Title: Gallus gallus EPDR1 (Uncharacterized protein)

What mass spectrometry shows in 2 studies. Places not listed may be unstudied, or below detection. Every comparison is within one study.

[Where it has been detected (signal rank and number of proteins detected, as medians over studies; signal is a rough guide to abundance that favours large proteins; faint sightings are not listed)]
brain — no. 1700 of 6300 (1 study)

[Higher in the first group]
chondrogenic micromass cultures from chicken embryonic limb bud chondroprogenitor cells | day 15 vs day 1 of chondrogenic culture | 8.9-fold (n=3)
chondrogenic micromass cultures from chicken embryonic limb bud chondroprogenitor cells | day 6 vs day 1 of chondrogenic culture | 6.6-fold (n=3)